**CCDC141, Coiled-coil domain-containing protein 141 in Sus scrofa**

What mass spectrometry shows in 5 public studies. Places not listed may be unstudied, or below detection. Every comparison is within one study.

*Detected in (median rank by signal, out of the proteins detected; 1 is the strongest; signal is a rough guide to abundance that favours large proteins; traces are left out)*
  heart [#700 of 2400 (1 study)]
  heart [#830 of 1400 (1 study)]
  heart left ventricle [#1300 of 2400 (2 studies, 910 to 1800)]
  stomach pylorus [#1700 of 3000 (1 study)]